UHRF1 – E3 ubiquitin-protein ligase UHRF, Sus scrofa

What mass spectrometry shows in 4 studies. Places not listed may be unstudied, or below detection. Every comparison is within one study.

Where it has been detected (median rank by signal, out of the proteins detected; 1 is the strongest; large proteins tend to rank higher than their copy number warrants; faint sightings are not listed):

- anterior pituitary cells	#1700 of 6400 (1 study)
- granulosa cells	#1700 of 3700 (2 studies, 1000 to 2400)
- pancreas	#2200 of 6000 (1 study)